Sus scrofa BLOC1S5 Biogenesis of lysosome-related organelles complex 1 subunit 5

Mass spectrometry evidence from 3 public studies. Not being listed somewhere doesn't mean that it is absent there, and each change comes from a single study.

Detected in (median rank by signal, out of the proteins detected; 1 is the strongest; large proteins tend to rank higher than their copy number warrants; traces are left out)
  ileum; no. 2200 of 3300 (1 study)
  liver; no. 3400 of 5600 (1 study)
  pancreatic ductal organoids; no. 5700 of 8300 (1 study)